# MICU1 proximity partners by BioID2 labelling in MICU1-knockout human HEK293 cells

MICU1 is a calcium-binding protein in the mitochondrial intermembrane space that gates the mitochondrial calcium uniporter, the channel formed around MCU. Here MICU1 was fused to BioID2, a promiscuous biotin ligase that tags proteins within a few nanometres of its fusion partner. The fusion was expressed in HEK293 cells lacking their own MICU1, and biotinylated proteins were captured on streptavidin. The comparison is against cells expressing BioID2 alone, which separates proteins near MICU1 from general background labelling.

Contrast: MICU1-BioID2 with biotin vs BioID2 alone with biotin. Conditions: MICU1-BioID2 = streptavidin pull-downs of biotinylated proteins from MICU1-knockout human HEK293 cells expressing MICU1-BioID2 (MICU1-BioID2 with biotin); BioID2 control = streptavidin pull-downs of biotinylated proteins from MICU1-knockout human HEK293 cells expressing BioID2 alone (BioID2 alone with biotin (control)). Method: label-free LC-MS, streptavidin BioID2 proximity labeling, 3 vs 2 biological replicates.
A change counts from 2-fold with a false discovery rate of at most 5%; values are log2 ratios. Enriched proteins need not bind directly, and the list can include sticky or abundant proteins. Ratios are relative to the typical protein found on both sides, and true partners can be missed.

Of 1443 proteins tested, 8 were enriched.

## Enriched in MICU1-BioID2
IMMT: +2.1, 3/3 agree, q=0.009
MAVS: +2.1, 3/3 agree, q=0.009
OCIAD1: +1.9, 3/3 agree, q=0.006
ZC3HAV1: +1.7, 3/3 agree, q=0.008
HCCS: +1.7, 3/3 agree, q=0.01
FARSB: +1.4, 3/3 agree, q=0.03
AKAP1: +1.2, 3/3 agree, q=0.03

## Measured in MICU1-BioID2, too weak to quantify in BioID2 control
MICU1: 3/3 replicates

MIC60 (IMMT), the core subunit of the MICOS complex that shapes cristae junctions, is among the most enriched proteins, which fits the disordered mitochondrial architecture seen when MICU1 is lost. Several other enriched proteins sit at the outer membrane or in the intermembrane space, among them MAVS, AKAP1 and holocytochrome c synthase (HCCS). Proximity labelling reports neighbours rather than direct binders, and the bait here is a transfected fusion rather than the endogenous protein.